**MLF1 (myeloid leukemia factor 1), Sus scrofa**

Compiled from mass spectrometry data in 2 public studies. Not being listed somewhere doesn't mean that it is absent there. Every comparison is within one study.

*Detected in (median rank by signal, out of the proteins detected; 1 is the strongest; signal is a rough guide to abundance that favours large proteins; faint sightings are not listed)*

skeletal muscle: no. 1100 of 3000 (1 study)
longissimus dorsi muscle: no. 2900 of 5100 (1 study)

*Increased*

longissimus dorsi muscle of large-body Lijiang pigs | 6 months vs 0 months old, large-body Lijiang pigs | 2.1x (n=3)